## One cut domain family member 2 (Onecut2), Mus musculus

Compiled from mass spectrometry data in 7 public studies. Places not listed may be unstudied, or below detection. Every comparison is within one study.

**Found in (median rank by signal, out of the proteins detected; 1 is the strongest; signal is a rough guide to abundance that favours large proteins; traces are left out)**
• liver | rank 4500 of 8600 (3 studies, 3800 to 5400)
• hepatoma cells | rank 5900 of 8600 (1 study)

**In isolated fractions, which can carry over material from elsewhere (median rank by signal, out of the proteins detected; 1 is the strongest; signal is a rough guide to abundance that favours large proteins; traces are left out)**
• liver, membranes | rank 190 of 3500 (1 study)

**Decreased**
• 24 h 2D culture of primary hepatocytes vs whole liver, in primary hepatocytes isolated from liver of adult male C57BL/6NTac mice and 2D-cultured vs liver of adult male C57BL/6NTac mice: quantified only in Liver (n=8)

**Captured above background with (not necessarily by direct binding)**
• PROX1 pull-down vs control IgG, in anti-PROX1 and control IgG chromatin pull-downs from crosslinked nuclear extracts of liver of adult C57BL/6N mice: 2.7-fold (n=4)